LOC100191314, 60S ribosomal protein L4-1, Zea mays

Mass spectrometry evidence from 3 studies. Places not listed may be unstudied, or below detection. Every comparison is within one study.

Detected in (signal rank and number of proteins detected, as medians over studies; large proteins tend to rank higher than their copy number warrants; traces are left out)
- embryo; no. 520 of 1700 (1 study)
- leaf; no. 650 of 1600 (2 studies, 210 to 1100)
- root; no. 680 of 1000 (1 study)

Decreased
- callus induced in culture from immature zygotic embryos of maize Tuxpeño VS-535 vs immature zygotic embryos of maize Tuxpeño VS-535 | callus induced from immature embryo (one month) vs immature embryo | quantified only in Immature embryo (n=3)
- callus induced in culture from mature zygotic embryos of maize Tuxpeño VS-535 vs mature zygotic embryos of maize Tuxpeño VS-535 | callus induced from mature embryo (one month) vs mature embryo | 1.6× (n=3)
- leaves of drought-sensitive popcorn inbred line L61 (Zea mays var. everta) | water stress vs well-watered | 2.4× (n=3)